# ran-4 (Probable nuclear transport factor 2), Caenorhabditis elegans [Q21735]

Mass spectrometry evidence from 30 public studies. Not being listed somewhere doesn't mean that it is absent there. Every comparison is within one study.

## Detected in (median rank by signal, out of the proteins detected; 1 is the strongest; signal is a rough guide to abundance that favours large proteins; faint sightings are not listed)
  embryo	no. 400 of 1900 (1 study)
  whole body	no. 750 of 5100 (8 studies, middle half 600 to 950)
  whole organism	no. 770 of 4100 (6 studies, 530 to 1900)
  whole animal	no. 860 of 4700 (4 studies, 580 to 2300)
  adult worm	no. 660 of 2100 (1 study)
  dauer larva	no. 810 of 3100 (1 study)
  larva	no. 980 of 3300 (1 study)
  L4 larva	no. 1100 of 3800 (2 studies, 960 to 1200)
  gonad	no. 930 of 2500 (1 study)
  whole worm	no. 750 of 1400 (1 study)
  intestine	no. 1000 of 2100 (1 study)
  young adult	no. 1600 of 5200 (2 studies, 1400 to 1900)
  gravid adult	no. 2300 of 3400 (1 study)

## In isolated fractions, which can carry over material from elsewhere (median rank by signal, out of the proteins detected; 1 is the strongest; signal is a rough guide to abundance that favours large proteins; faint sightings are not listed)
  whole-animal lysate, soluble fraction	no. 490 of 4000 (1 study)

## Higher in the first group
  tif-1A RNAi vs control RNAi at adult day 12, in whole adult Caenorhabditis elegans worms fed E. coli HT115: 1.6× (n=5)

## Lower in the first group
  day 6 vs day 0, wild type, in insoluble protein aggregates from Caenorhabditis elegans: 2× (n=3)

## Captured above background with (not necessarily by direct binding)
  UNC-45-miniTurbo proximity labelling vs UNC-45-FLAG negative control, in streptavidin pull-downs from young adult Caenorhabditis elegans with transgenes expressed in body wall muscle: quantified only in UNC-45 miniTurbo (n=5)
  UNC-45-miniTurbo proximity labelling vs muscle cytosolic TurboID, in streptavidin pull-downs from young adult Caenorhabditis elegans with transgenes expressed in body wall muscle: quantified only in UNC-45 miniTurbo (n=5)

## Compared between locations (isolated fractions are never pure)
  gonad vs intestine, in Caenorhabditis elegans: 10× higher (n=3)